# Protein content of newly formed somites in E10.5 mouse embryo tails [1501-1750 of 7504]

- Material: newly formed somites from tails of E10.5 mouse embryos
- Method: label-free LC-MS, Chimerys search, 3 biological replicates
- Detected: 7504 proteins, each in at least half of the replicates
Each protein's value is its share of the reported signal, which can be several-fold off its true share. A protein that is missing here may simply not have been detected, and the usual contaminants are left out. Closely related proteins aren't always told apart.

| Rank | Gene name | Accession | Protein | Abundance (ppm) | Detected in |
| --- | --- | --- | --- | --- | --- |
| 1501 | Gm21992 | F7BGR7 | RNA-binding protein 14 | 88 | 3/3 |
| 1502 | Scfd1 | Q8BRF7 | Sec1 family domain-containing protein 1 | 88 | 3/3 |
| 1503 | Rbm26 | Q6NZN0 | RNA-binding protein 26 | 88 | 3/3 |
| 1504 | Pald1 | A0A0R4J007 | Paladin | 88 | 3/3 |
| 1505 | Cdc73 | Q8JZM7 | Parafibromin | 88 | 3/3 |
| 1506 | Cfdp1 | O88271 | Craniofacial development protein 1 | 88 | 3/3 |
| 1507 | Cope | O89079 | Coatomer subunit epsilon | 88 | 3/3 |
| 1508 | Mapk14 | P47811 | Mitogen-activated protein kinase 14 | 88 | 3/3 |
| 1509 | Ndufa8 | Q9DCJ5 | NADH dehydrogenase [ubiquinone] 1 alpha subcomplex subunit 8 | 88 | 3/3 |
| 1510 | Arl3 | Q9WUL7 | ADP-ribosylation factor-like protein 3 | 88 | 3/3 |
| 1511 | Hmbs | P22907 | Porphobilinogen deaminase | 88 | 3/3 |
| 1512 | Xpo4 | A0A0R4J254 | Exportin-4 | 87 | 3/3 |
| 1513 | Bax | Q544Z6 | Bcl2-associated X protein, isoform CRA_b | 87 | 3/3 |
| 1514 | Golgb1 | E9PVZ8 | Golgi autoantigen, golgin subfamily b, macrogolgin 1 | 87 | 3/3 |
| 1515 | Kntc1 | Q8C3Y4 | Kinetochore-associated protein 1 | 87 | 3/3 |
| 1516 | Atxn2 | E9QM77 | Ataxin-2 | 87 | 3/3 |
| 1517 | Hnrnph2 | P70333 | Heterogeneous nuclear ribonucleoprotein H2 | 87 | 3/3 |
| 1518 | Pcnp | Q6P8I4 | PEST proteolytic signal-containing nuclear protein | 87 | 3/3 |
| 1519 | Tsr1 | Q5SWD9 | Pre-rRNA-processing protein TSR1 homolog | 87 | 3/3 |
| 1520 | Psme4 | Q5SSW2 | Proteasome activator complex subunit 4 | 86 | 3/3 |
| 1521 | Slc16a1 | P53986 | Monocarboxylate transporter 1 | 86 | 3/3 |
| 1522 | Cdc16 | Q3TI84 | CDC16 cell division cycle 16 homolog (S. cerevisiae), isoform CRA_e | 86 | 3/3 |
| 1523 | Rps6ka3 | P18654 | Ribosomal protein S6 kinase alpha-3 | 86 | 3/3 |
| 1524 | Fkbp9 | Q9Z247 | Peptidyl-prolyl cis-trans isomerase FKBP9 | 86 | 3/3 |
| 1525 | Arpc1b | Q91Z25 | Actin-related protein 2/3 complex subunit 1B | 86 | 3/3 |
| 1526 | Ago2 | Q8CJG0 | Protein argonaute-2 | 86 | 3/3 |
| 1527 | Rnmt | Q9D0L8 | mRNA cap guanine-N(7) methyltransferase | 86 | 3/3 |
| 1528 | Dnttip2 | Q8R2M2 | Deoxynucleotidyltransferase terminal-interacting protein 2 | 86 | 3/3 |
| 1529 | Ykt6 | Q9CQW1 | Synaptobrevin homolog YKT6 | 86 | 3/3 |
| 1530 | Igf1r | Q60751 | Insulin-like growth factor 1 receptor | 86 | 3/3 |
| 1531 | Acaa1a | Q921H8 | 3-ketoacyl-CoA thiolase A, peroxisomal | 86 | 3/3 |
| 1532 | Selenoh | Q3UQA7 | Selenoprotein H | 86 | 3/3 |
| 1533 | Arih1 | Q9Z1K5 | E3 ubiquitin-protein ligase ARIH1 | 85 | 3/3 |
| 1534 | Ppme1 | Q8BVQ5 | Protein phosphatase methylesterase 1 | 85 | 3/3 |
| 1535 | Sephs1 | Q8BH69 | Selenide, water dikinase 1 | 85 | 3/3 |
| 1536 | Papss1 | Q60967 | Bifunctional 3'-phosphoadenosine 5'-phosphosulfate synthase 1 | 85 | 3/3 |
| 1537 | Tubg1 | Q6F4J1 | Tubulin gamma chain | 85 | 3/3 |
| 1538 | Arfgap2 | Q99K28 | ADP-ribosylation factor GTPase-activating protein 2 | 85 | 3/3 |
| 1539 | Smarcad1 | Q04692 | SWI/SNF-related matrix-associated actin-dependent regulator of chromatin subfamily A containing DEAD/H box 1 | 85 | 3/3 |
| 1540 | Hgs | Q3UMA3 | Hepatocyte growth factor-regulated tyrosine kinase substrate | 85 | 3/3 |
| 1541 | Vbp1 | P61759 | Prefoldin subunit 3 | 85 | 3/3 |
| 1542 | Opa1 | P58281 | Dynamin-like GTPase OPA1, mitochondrial | 85 | 3/3 |
| 1543 | Pola1 | P33609 | DNA polymerase alpha catalytic subunit | 85 | 3/3 |
| 1544 | Ncoa5 | Q91W39 | Nuclear receptor coactivator 5 | 85 | 3/3 |
| 1545 | Tex10 | Q3URQ0 | Testis-expressed protein 10 | 85 | 3/3 |
| 1546 | Glyr1 | D3YYT1 | Putative oxidoreductase GLYR1 | 85 | 3/3 |
| 1547 | Ptrh2 | Q8R2Y8 | Peptidyl-tRNA hydrolase 2, mitochondrial | 85 | 3/3 |
| 1548 | Ndufa4 | Q62425 | Cytochrome c oxidase subunit NDUFA4 | 85 | 3/3 |
| 1549 | Rnf20 | Q5DTM8 | E3 ubiquitin-protein ligase BRE1A | 84 | 3/3 |
| 1550 | Sf3b6 | P59708 | Splicing factor 3B subunit 6 | 84 | 3/3 |
| 1551 | Atp5if1 | O35143 | ATPase inhibitor, mitochondrial | 84 | 3/3 |
| 1552 | Gbf1 | Q6DFZ1 | Golgi-specific brefeldin A-resistance guanine nucleotide exchange factor 1 | 84 | 3/3 |
| 1553 | Nudcd1 | Q6PIP5 | NudC domain-containing protein 1 | 84 | 3/3 |
| 1554 | Arhgap35 | B2RTN5 | Glucocorticoid receptor DNA binding factor 1 | 84 | 3/3 |
| 1555 | Gga2 | Q3UE19 | Putative uncharacterized protein | 84 | 3/3 |
| 1556 | Trmt112 | Q5M8M3 | Uncharacterized protein | 84 | 3/3 |
| 1557 | Ssr1 | Q3TV94 | Putative uncharacterized protein | 84 | 3/3 |
| 1558 | Ppil1 | Q3U0J1 | Peptidyl-prolyl cis-trans isomerase | 83 | 3/3 |
| 1559 | Aacs | Q9D2R0 | Acetoacetyl-CoA synthetase | 83 | 3/3 |
| 1560 | Map2k1 | P31938 | Dual specificity mitogen-activated protein kinase kinase 1 | 83 | 3/3 |
| 1561 | Noc2l | J3QK52 | Nucleolar complex protein 2 homolog | 83 | 3/3 |
| 1562 | Map2k6 | P70236 | Dual specificity mitogen-activated protein kinase kinase 6 | 83 | 3/3 |
| 1563 | Snrpb2 | Q9CQI7 | U2 small nuclear ribonucleoprotein B'' | 83 | 3/3 |
| 1564 | Mtor | Q9JLN9 | Serine/threonine-protein kinase mTOR | 83 | 3/3 |
| 1565 | Pycr3 | Q9DCC4 | Pyrroline-5-carboxylate reductase 3 | 83 | 3/3 |
| 1566 | Prpf31 | Q8CCF0 | U4/U6 small nuclear ribonucleoprotein Prp31 | 83 | 3/3 |
| 1567 | Qrich1 | G3X8R5 | Glutamine-rich protein 1 | 83 | 3/3 |
| 1568 | Hspbp1 | Q99P31 | Hsp70-binding protein 1 | 83 | 3/3 |
| 1569 | Stau1 | Q3UKX3 | Putative uncharacterized protein | 83 | 3/3 |
| 1570 | Rab1b | Q3V3C2 | Putative uncharacterized protein | 82 | 3/3 |
| 1571 | Rpap3 | Q9D706 | RNA polymerase II-associated protein 3 | 82 | 3/3 |
| 1572 | Nomo1 | Q6GQT9 | BOS complex subunit NOMO1 | 82 | 3/3 |
| 1573 | Rbbp5 | Q8BX09 | Retinoblastoma-binding protein 5 | 82 | 3/3 |
| 1574 | Mad1l1 | Q9WTX8 | Mitotic spindle assembly checkpoint protein MAD1 | 82 | 3/3 |
| 1575 | Mlec | Q6ZQI3 | Malectin | 82 | 3/3 |
| 1576 | Eif6 | Q3U818 | Eukaryotic translation initiation factor 6 | 82 | 3/3 |
| 1577 | Prpf38b | Q80SY5 | Pre-mRNA-splicing factor 38B | 82 | 3/3 |
| 1578 | Nup37 | Q9CWU9 | Nucleoporin Nup37 | 82 | 3/3 |
| 1579 | Thada | A8C756 | tRNA (32-2'-O)-methyltransferase regulator THADA | 82 | 3/3 |
| 1580 | Pkn2 | Q8BWW9 | Serine/threonine-protein kinase N2 | 82 | 3/3 |
| 1581 | Ugp2 | Q91ZJ5 | UTP--glucose-1-phosphate uridylyltransferase | 82 | 3/3 |
| 1582 | Myo5a | D3Z4J3 | Unconventional myosin-Va | 82 | 3/3 |
| 1583 | Tfip11 | Q9ERA6 | Tuftelin-interacting protein 11 | 82 | 3/3 |
| 1584 | Lypla2 | Q9WTL7 | Acyl-protein thioesterase 2 | 81 | 3/3 |
| 1585 | Ubxn7 | G5E8R8 | UBX domain-containing protein 7 | 81 | 3/3 |
| 1586 | Prpsap1 | B1AT82 | MCG6846, isoform CRA_c | 81 | 3/3 |
| 1587 | Prrc2b | F8WHT3 | Protein PRRC2B | 81 | 3/3 |
| 1588 | Epm2aip1 | Q8VEH5 | EPM2A-interacting protein 1 | 81 | 3/3 |
| 1589 | Champ1 | A0A140T8S5 | Chromosome alignment-maintaining phosphoprotein 1 | 81 | 3/3 |
| 1590 | Aarsd1 | Q3THG9 | Alanyl-tRNA editing protein Aarsd1 | 81 | 3/3 |
| 1591 | Anxa3 | O35639 | Annexin A3 | 81 | 3/3 |
| 1592 | Utp15 | Q8C7V3 | U3 small nucleolar RNA-associated protein 15 homolog | 81 | 3/3 |
| 1593 | Chchd3 | Q9CRB9 | MICOS complex subunit Mic19 | 81 | 3/3 |
| 1594 | Sgpl1 | Q3UDJ2 | Putative uncharacterized protein | 81 | 3/3 |
| 1595 | Ddx41 | A0A1S6GWJ4 | DEAD (Asp-Glu-Ala-Asp) box polypeptide 41 | 81 | 3/3 |
| 1596 | Ccdc124 | Q9D8X2 | Coiled-coil domain-containing protein 124 | 80 | 3/3 |
| 1597 | Scrib | Q80U72 | Protein scribble homolog | 80 | 3/3 |
| 1598 | Map1s | Q8C052 | Microtubule-associated protein 1S | 80 | 3/3 |
| 1599 | Luzp1 | Q8R4U7 | Leucine zipper protein 1 | 80 | 3/3 |
| 1600 | Rcn3 | Q8BH97 | Reticulocalbin-3 | 80 | 3/3 |
| 1601 | Rcor2 | Q8C796 | REST corepressor 2 | 80 | 3/3 |
| 1602 | Smarcb1 | Q6ZWP4 | Putative uncharacterized protein | 80 | 3/3 |
| 1603 | Stag1 | Q9D3E6 | Cohesin subunit SA-1 | 80 | 3/3 |
| 1604 | Uba3 | Q8C878 | NEDD8-activating enzyme E1 catalytic subunit | 80 | 3/3 |
| 1605 | Kdm5b | Q80Y84 | Lysine-specific demethylase 5B | 80 | 3/3 |
| 1606 | Strbp | Q91WM1 | Spermatid perinuclear RNA-binding protein | 79 | 3/3 |
| 1607 | Lsm2 | Q3U9X2 | LSM2 homolog, U6 small nuclear RNA associated (S. cerevisiae), isoform CRA_b | 79 | 3/3 |
| 1608 | Nit2 | Q9JHW2 | Omega-amidase NIT2 | 79 | 3/3 |
| 1609 | Trip13 | Q3UA06 | Pachytene checkpoint protein 2 homolog | 79 | 3/3 |
| 1610 | Ddx56 | Q5SVX3 | DEAD (Asp-Glu-Ala-Asp) box polypeptide 56 | 79 | 3/3 |
| 1611 | Sall1 | Q6P5E3 | Sal-like 1 (Drosophila) | 79 | 3/3 |
| 1612 | Atp6v1e1 | P50518 | V-type proton ATPase subunit E 1 | 79 | 3/3 |
| 1613 | Wdr82 | Q8BFQ4 | WD repeat-containing protein 82 | 79 | 3/3 |
| 1614 | Nsdhl | Q3US15 | NAD(P) dependent steroid dehydrogenase-like | 79 | 3/3 |
| 1615 | fau | Q91V99 | 40S ribosomal protein S30 | 79 | 3/3 |
| 1616 | Map4k4 | A0A0A6YW53 | Mitogen-activated protein kinase kinase kinase kinase 4 | 79 | 3/3 |
| 1617 | Gnl2 | Q3UJL0 | Nucleolar GTP-binding protein 2 | 79 | 3/3 |
| 1618 | Ints7 | A0A0R4J0E4 | Integrator complex subunit 7 | 79 | 3/3 |
| 1619 | Ybx3 | Q9JKB3 | Y-box-binding protein 3 | 78 | 3/3 |
| 1620 | Tomm40 | Q9QYA2 | Mitochondrial import receptor subunit TOM40 homolog | 78 | 3/3 |
| 1621 | Wdr75 | Q3U821 | WD repeat-containing protein 75 | 78 | 3/3 |
| 1622 | Nek9 | Q69Z43 | MKIAA1995 protein | 78 | 3/3 |
| 1623 | Hmgn2 | F6W687 | Non-histone chromosomal protein HMG-17 | 78 | 3/3 |
| 1624 | ATP8 | A0A141CM32 | ATP synthase protein 8 | 78 | 3/3 |
| 1625 | Memo1 | Q91VH6 | Protein MEMO1 | 78 | 3/3 |
| 1626 | Thoc2 | B1AZI6 | THO complex subunit 2 | 78 | 3/3 |
| 1627 | Pfdn6 | Q03958 | Prefoldin subunit 6 | 78 | 3/3 |
| 1628 | Lsm6 | Q542U7 | LSM6 homolog, U6 small nuclear RNA associated (S. cerevisiae) | 78 | 3/3 |
| 1629 | Lig3 | K4DI59 | DNA ligase | 78 | 3/3 |
| 1630 | Ncbp2 | A0A1S6GWH8 | Nuclear cap-binding protein subunit 2 | 78 | 3/3 |
| 1631 | Ptk2 | P34152 | Focal adhesion kinase 1 | 78 | 3/3 |
| 1632 | Lman1 | Q3U944 | Putative uncharacterized protein | 78 | 3/3 |
| 1633 | Atp2b1 | G5E829 | Plasma membrane calcium-transporting ATPase 1 | 78 | 3/3 |
| 1634 | Eif2b5 | Q8CHW4 | Translation initiation factor eIF2B subunit epsilon | 78 | 3/3 |
| 1635 | Tubgcp2 | Q3UIT6 | Gamma-tubulin complex component | 78 | 3/3 |
| 1636 | Chd1 | P40201 | Chromodomain-helicase-DNA-binding protein 1 | 78 | 3/3 |
| 1637 | Gpd2 | Q64521 | Glycerol-3-phosphate dehydrogenase, mitochondrial | 78 | 3/3 |
| 1638 | Spats2 | Q8K1N4 | Spermatogenesis-associated serine-rich protein 2 | 77 | 3/3 |
| 1639 | Tbc1d15 | Q4TVN0 | TBC1 domain family member 15 | 77 | 3/3 |
| 1640 | Trim33 | E9QME5 | E3 ubiquitin-protein ligase TRIM33 | 77 | 3/3 |
| 1641 | Rnf114 | Q9ET26 | E3 ubiquitin-protein ligase RNF114 | 77 | 3/3 |
| 1642 | Ddx20 | Q9JJY4 | Probable ATP-dependent RNA helicase DDX20 | 77 | 3/3 |
| 1643 | Nudcd2 | Q9CQ48 | NudC domain-containing protein 2 | 77 | 3/3 |
| 1644 | Anapc4 | Q3TM92 | Anaphase promoting complex subunit 4, isoform CRA_b | 77 | 3/3 |
| 1645 | Cmpk1 | Q9DBP5 | UMP-CMP kinase | 77 | 3/3 |
| 1646 | Prdx3 | P20108 | Thioredoxin-dependent peroxide reductase, mitochondrial | 77 | 3/3 |
| 1647 | Scp2 | P32020 | Sterol carrier protein 2 | 77 | 3/3 |
| 1648 | Rprd1b | Q9CSU0 | Regulation of nuclear pre-mRNA domain-containing protein 1B | 77 | 3/3 |
| 1649 | Mob1b | Q3UDM0 | MOB kinase activator 1B | 77 | 3/3 |
| 1650 | Gsr | P47791 | Glutathione reductase, mitochondrial | 77 | 3/3 |
| 1651 | Frem2 | Q1XGY5 | Fras1 related extracellular matrix protein 2 | 77 | 3/3 |
| 1652 | Far1 | Q922J9 | Fatty acyl-CoA reductase 1 | 77 | 3/3 |
| 1653 | Slc12a7 | Q9WVL3 | Solute carrier family 12 member 7 | 77 | 3/3 |
| 1654 | Tomm34 | Q9CYG7 | Mitochondrial import receptor subunit TOM34 | 77 | 3/3 |
| 1655 | Cnn2 | Q08093 | Calponin-2 | 77 | 3/3 |
| 1656 | Cstf3 | Q99LI7 | Cleavage stimulation factor subunit 3 | 76 | 3/3 |
| 1657 | Spcs2 | Q9CYN2 | Signal peptidase complex subunit 2 | 76 | 3/3 |
| 1658 | Bcl2l13 | P59017 | Bcl-2-like protein 13 | 76 | 3/3 |
| 1659 | Dnajc3 | Q91YW3 | DnaJ homolog subfamily C member 3 | 76 | 3/3 |
| 1660 | Bola2 | Q8BGS2 | BolA-like protein 2 | 76 | 3/3 |
| 1661 | Cstf2t | Q8C7E9 | Cleavage stimulation factor subunit 2 tau variant | 76 | 3/3 |
| 1662 | Emd | A2AM95 | Emerin | 76 | 3/3 |
| 1663 | Maoa | Q3U2X5 | Amine oxidase | 76 | 3/3 |
| 1664 | Ctps2 | P70303 | CTP synthase 2 | 76 | 3/3 |
| 1665 | Stk24 | Q3U3T6 | Putative uncharacterized protein | 76 | 3/3 |
| 1666 | Tmed7 | D3YZZ5 | Transmembrane p24-trafficking protein 7 | 76 | 3/3 |
| 1667 | Pwp1 | Q99LL5 | Periodic tryptophan protein 1 homolog | 76 | 3/3 |
| 1668 | Ash2l | Q3UJY9 | Putative uncharacterized protein | 76 | 3/3 |
| 1669 | Cops8 | Q8VBV7 | COP9 signalosome complex subunit 8 | 76 | 3/3 |
| 1670 | Chaf1a | Q9QWF0 | Chromatin assembly factor 1 subunit A | 76 | 3/3 |
| 1671 | Rnf40 | Q3U319 | E3 ubiquitin-protein ligase BRE1B | 75 | 3/3 |
| 1672 | Esf1 | B2RXU2 | ESF1, nucleolar pre-rRNA processing protein, homolog (S. cerevisiae) | 75 | 3/3 |
| 1673 | Cwc15 | Q9JHS9 | Spliceosome-associated protein CWC15 homolog | 75 | 3/3 |
| 1674 | Llgl1 | A0A0R4J0S4 | Lethal(2) giant larvae protein homolog 1 | 75 | 3/3 |
| 1675 | Tm9sf3 | Q571B0 | Transmembrane 9 superfamily member | 75 | 3/3 |
| 1676 | Prkaca | P05132 | cAMP-dependent protein kinase catalytic subunit alpha | 75 | 3/3 |
| 1677 | Arfip1 | G5E8V9 | Arfaptin-1 | 75 | 3/3 |
| 1678 | Ppp4r1 | E9QPR5 | Serine/threonine-protein phosphatase 4 regulatory subunit 1 | 75 | 3/3 |
| 1679 | Itgav | P43406 | Integrin alpha-V | 75 | 3/3 |
| 1680 | Rai14 | Q9EP71 | Ankycorbin | 75 | 3/3 |
| 1681 | Mphosph10 | Q810V0 | U3 small nucleolar ribonucleoprotein protein MPP10 | 75 | 3/3 |
| 1682 | Tmsb10 | Q6ZWY8 | Thymosin beta-10 | 75 | 3/3 |
| 1683 | Mrps22 | Q9CXW2 | Small ribosomal subunit protein mS22 | 75 | 3/3 |
| 1684 | Mtdh | Q80WJ7 | Protein LYRIC | 75 | 3/3 |
| 1685 | Xpot | A0A1W2P7Q6 | Exportin-T | 75 | 3/3 |
| 1686 | Itga5 | P11688 | Integrin alpha-5 | 75 | 3/3 |
| 1687 | Rnf2 | Q9CQJ4 | E3 ubiquitin-protein ligase RING2 | 74 | 3/3 |
| 1688 | Csnk1a1 | E9PWB2 | Casein kinase I isoform alpha | 74 | 3/3 |
| 1689 | Ercc6l | Q8BHK9 | DNA excision repair protein ERCC-6-like | 74 | 3/3 |
| 1690 | Ogfr | Q99PG2 | Opioid growth factor receptor | 74 | 3/3 |
| 1691 | As3mt | Q91WU5 | Arsenite methyltransferase | 74 | 3/3 |
| 1692 | Trmt2a | E9PUQ7 | tRNA (uracil-5-)-methyltransferase homolog A | 74 | 3/3 |
| 1693 | Tle3 | E0CY14 | Transducin-like enhancer protein 3 | 74 | 3/3 |
| 1694 | Me2 | Q99KE1 | NAD-dependent malic enzyme, mitochondrial | 74 | 3/3 |
| 1695 | Arid2 | E9Q7E2 | AT-rich interactive domain-containing protein 2 | 74 | 3/3 |
| 1696 | Stk3 | Q9JI10 | Serine/threonine-protein kinase 3 | 74 | 3/3 |
| 1697 | Arhgef7 | Q9ES28 | Rho guanine nucleotide exchange factor 7 | 74 | 3/3 |
| 1698 | Pea15 | Q62048 | Astrocytic phosphoprotein PEA-15 | 74 | 3/3 |
| 1699 | Prpf3 | Q922U1 | U4/U6 small nuclear ribonucleoprotein Prp3 | 74 | 3/3 |
| 1700 | Ppwd1 | Q8CEC6 | Peptidylprolyl isomerase domain and WD repeat-containing protein 1 | 74 | 3/3 |
| 1701 | Usp19 | J3KMM1 | Ubiquitin carboxyl-terminal hydrolase 19 | 74 | 3/3 |
| 1702 | Nudt10 | P0C027 | Diphosphoinositol polyphosphate phosphohydrolase 3-alpha | 74 | 3/3 |
| 1703 | Ubl4a | Q684Q9 | Ubiquitin-like protein GDX | 73 | 3/3 |
| 1704 | Dhrs4 | Q99LB2 | Dehydrogenase/reductase SDR family member 4 | 73 | 3/3 |
| 1705 | Ap1m1 | P35585 | AP-1 complex subunit mu-1 | 73 | 3/3 |
| 1706 | Pogz | B9EIG6 | Pogo transposable element with ZNF domain | 73 | 3/3 |
| 1707 | Eif2b2 | Q99LD9 | Translation initiation factor eIF2B subunit beta | 73 | 3/3 |
| 1708 | Gorasp2 | Q99JX3 | Golgi reassembly-stacking protein 2 | 73 | 3/3 |
| 1709 | Yap1 | P46938 | Transcriptional coactivator YAP1 | 73 | 3/3 |
| 1710 | Sec16a | E9QAT4 | Protein transport protein Sec16A | 73 | 3/3 |
| 1711 | Gpc1 | Q9QZF2 | Glypican-1 | 73 | 3/3 |
| 1712 | Iars2 | Q8BIJ6 | Isoleucine--tRNA ligase, mitochondrial | 73 | 3/3 |
| 1713 | Zw10 | O54692 | Centromere/kinetochore protein zw10 homolog | 72 | 3/3 |
| 1714 | Rtn3 | Q9ES97 | Reticulon-3 | 72 | 3/3 |
| 1715 | Wiz | F6ZBR8 | Protein Wiz | 72 | 3/3 |
| 1716 | Bccip | Q9CWI3 | BRCA2 and CDKN1A-interacting protein | 72 | 3/3 |
| 1717 | Ncor2 | F8VQL9 | Nuclear receptor corepressor 2 | 72 | 3/3 |
| 1718 | Rtca | A0A1S6GWI5 | Uncharacterized protein | 72 | 3/3 |
| 1719 | Erc1 | F8VPM7 | ELKS/Rab6-interacting/CAST family member 1 | 72 | 3/3 |
| 1720 | Serpinb6a | F8WIV2 | Serine (or cysteine) peptidase inhibitor, clade B, member 6a | 72 | 3/3 |
| 1721 | Kif2c | Q8BU22 | Kinesin-like protein | 72 | 3/3 |
| 1722 | Pus3 | Q9JI38 | tRNA pseudouridine(38/39) synthase | 72 | 3/3 |
| 1723 | Brd3 | Q8K2F0 | Bromodomain-containing protein 3 | 72 | 3/3 |
| 1724 | Pex19 | Q3TDI5 | Peroxisome biogenesis factor 19, isoform CRA_e | 72 | 3/3 |
| 1725 | Rbx1 | P62878 | E3 ubiquitin-protein ligase RBX1 | 72 | 3/3 |
| 1726 | Utrn | E9Q6R7 | Utrophin | 72 | 3/3 |
| 1727 | Cyrib | Q921M7 | CYFIP-related Rac1 interactor B | 72 | 3/3 |
| 1728 | Smyd5 | Q3TYX3 | Protein-lysine N-trimethyltransferase SMYD5 | 72 | 3/3 |
| 1729 | Ppfibp1 | Q3U417 | Putative uncharacterized protein | 71 | 3/3 |
| 1730 | Prim2 | P33610 | DNA primase large subunit | 71 | 3/3 |
| 1731 | Prkra | Q9WTX2 | Interferon-inducible double-stranded RNA-dependent protein kinase activator A | 71 | 3/3 |
| 1732 | Hbq1b | Q3U0A6 | Globin d1 | 71 | 2/3 |
| 1733 | Anapc7 | Q9WVM3 | Anaphase-promoting complex subunit 7 | 71 | 3/3 |
| 1734 | Xab2 | Q3UKP5 | Putative uncharacterized protein | 71 | 3/3 |
| 1735 | Fzd7 | Q810L8 | Fzd7 protein | 71 | 3/3 |
| 1736 | Xrcc1 | Q3TN28 | Putative uncharacterized protein | 71 | 3/3 |
| 1737 | Ube2z | Q3UE37 | Ubiquitin-conjugating enzyme E2 Z | 71 | 3/3 |
| 1738 | Ccdc88a | Q5SNZ0 | Girdin | 71 | 3/3 |
| 1739 | Atad2 | G3X963 | ATPase family AAA domain-containing protein 2 | 71 | 3/3 |
| 1740 | Man2a1 | P27046 | Alpha-mannosidase 2 | 71 | 3/3 |
| 1741 | Ints4 | Q8CIM8 | Integrator complex subunit 4 | 71 | 3/3 |
| 1742 | Kif20a | P97329 | Kinesin-like protein KIF20A | 71 | 3/3 |
| 1743 | S100a11 | P50543 | Protein S100-A11 | 71 | 3/3 |
| 1744 | Ctbp1 | O88712 | C-terminal-binding protein 1 | 71 | 3/3 |
| 1745 | Med23 | E9QNV2 | Mediator of RNA polymerase II transcription subunit 23 | 71 | 3/3 |
| 1746 | Clip1 | F8WIA1 | CAP-Gly domain-containing linker protein 1 | 70 | 3/3 |
| 1747 | Sri | Q6P069 | Sorcin | 70 | 3/3 |
| 1748 | Samm50 | Q8BGH2 | Sorting and assembly machinery component 50 homolog | 70 | 3/3 |
| 1749 | Dhx40 | Q6PE54 | Probable ATP-dependent RNA helicase DHX40 | 70 | 3/3 |
| 1750 | Slk | O54988 | STE20-like serine/threonine-protein kinase | 70 | 3/3 |